# Nonpolar metabolites and free fatty acids in blood plasma of saline-fed wild-type mice (LC-TOFMS)

Plasma from 7-month-old wild-type mice given saline orally for four months was analysed. These mice were controls in a study of the probiotic Bifidobacterium breve MCC1274 in the AppNL-G-F amyloid knock-in model. Plasma was extracted with acidified acetonitrile and passed through a phospholipid-removal cartridge, then measured by reversed-phase liquid chromatography with time-of-flight mass spectrometry.

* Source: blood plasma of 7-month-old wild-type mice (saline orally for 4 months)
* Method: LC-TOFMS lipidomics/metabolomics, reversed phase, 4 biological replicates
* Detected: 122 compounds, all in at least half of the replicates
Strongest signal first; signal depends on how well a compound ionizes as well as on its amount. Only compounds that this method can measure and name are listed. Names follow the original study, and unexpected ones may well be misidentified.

Rank,Metabolite,Seen in
1,Cholesterol,4/4
2,Oleic acid,4/4
3,Palmitic acid,4/4
4,Arachidonic acid,4/4
5,alpha-Tocopherol,4/4
6,Cholesterol sulfate,4/4
7,Linoleic acid,4/4
8,DHA,4/4
9,CAR 18:1,4/4
10,EPA,4/4
11,Palmitoleic acid,4/4
12,CAR 16:0,4/4
13,FA 18:3,4/4
14,Campesterol,4/4
15,Retinol,4/4
16,FA 22:5,4/4
17,CAR 18:2,4/4
18,Stearic acid,4/4
19,Oleoyl ethanolamide,4/4
20,Palmitoylethanolamide,4/4
21,Indole-3-carboxaldehyde,4/4
22,2-Arachidonoylglycerol,4/4
23,Sitosterol,4/4
24,CAR 16:1,4/4
25,FA 20:1,4/4
26,Dihomo-gamma-linolenic acid,4/4
27,CAR 18:0,4/4
28,Stearoyl ethanolamide,4/4
29,Myristic acid,4/4
30,NAE 18:2,4/4
31,FA 22:4,4/4
32,Cholic acid,4/4
33,CAR 14:1,4/4
34,FA 20:3,4/4
35,CAR 14:0,4/4
36,5alpha-Cholestan-3-one,4/4
37,Stigmasterol,4/4
38,FA 20:2,4/4
39,Deoxycholic acid,4/4
40,Ricinoleic acid,4/4
41,CAR 20:1,4/4
42,Taurocholic acid,4/4
43,CAR 16:2,4/4
44,5-Methoxyindoleacetic acid,4/4
45,Zeaxanthin,4/4
46,NAE 22:6,4/4
47,Taurodeoxycholic acid,4/4
48,Progesterone,4/4
49,Heptadecanoic acid,4/4
50,CAR 14:2,4/4
51,Sphingosine,4/4
52,Cycloartenol or Lanosterol,4/4
53,AEA 22:4,4/4
54,Sphinganine,4/4
55,FA 17:1,4/4
56,21-Deoxycortisol,4/4
57,Tauroursodeoxycholic acid,4/4
58,20alpha-Hydroxyprogesterone,2/4
59,CAR 12:0,4/4
60,PC 18:0/18:0,4/4
61,gamma-Tocopherol,4/4
62,Daidzein,4/4
63,Dethiobiotin,2/4
64,FA 24:5,4/4
65,Anandamide,3/4
66,CAR 12:1,4/4
67,SM 18:1;O2/16:0,4/4
68,CAR 20:0,4/4
69,20alpha-Hydroxycholesterol,3/4
70,Erucic acid,4/4
71,FA 19:1,4/4
72,Arachidic acid,4/4
73,Taurochenodeoxycholic acid,4/4
74,Stearidonic acid,4/4
75,Pentadecanoic acid,4/4
76,CAR 17:0,4/4
77,FA 16:2,4/4
78,Kynurenic acid,3/4
79,"4-Androstene-3,17-dione",4/4
80,FA 16:3,3/4
81,Testosterone,2/4
82,"11,14-Eicosadienoic acid",4/4
83,PE 16:0_16:0,4/4
84,Lutein,4/4
85,CAR 17:1,3/4
86,Thyroxine,3/4
87,FA 24:1,4/4
88,CAR 22:0,4/4
89,Glycitein,4/4
90,CAR 13:1,3/4
91,CAR 15:0,4/4
92,FA 19:0,4/4
93,FA 14:1,4/4
94,Phytosphingosine,4/4
95,Genistein,4/4
96,LPC 14:0,3/4
97,N-Acetylsphingosine,2/4
98,3-Hydroxytetradecanoic acid,4/4
99,FA 22:3,4/4
100,15(S)-HETE,4/4
101,17alpha-Hydroxyprogesterone,4/4
102,NAE 18:3,3/4
103,alpha-Tocopherol acetate,2/4
104,Behenic acid,4/4
105,FA 17:0,4/4
106,Ursodeoxycholic acid,3/4
107,FA 19:2,4/4
108,LTB4,4/4
109,FA 17:2,4/4
110,FA 12:0,4/4
111,FA 22:2,4/4
112,Hyodeoxycholic acid,3/4
113,FA 24:4,4/4
114,CAR 14:3,3/4
115,FA 14:2,4/4
116,Androsterone,2/4
117,LPC 24:0,2/4
118,Glycocholic acid,3/4
119,FA 24:0,4/4
120,Chenodeoxycholic acid,2/4
121,Riboflavin,2/4
122,Quercetin,3/4

Cholesterol dominates, followed by the common free fatty acids (oleic, palmitic, arachidonic, linoleic, DHA) and alpha-tocopherol. Long-chain acylcarnitines, ethanolamides such as oleoyl and palmitoyl ethanolamide, and bile acids are also present. Plant sterols (campesterol, sitosterol) and soy isoflavones like daidzein most likely come from the chow. Because phospholipids were removed during extraction, phospholipid species are sparse and poorly represented.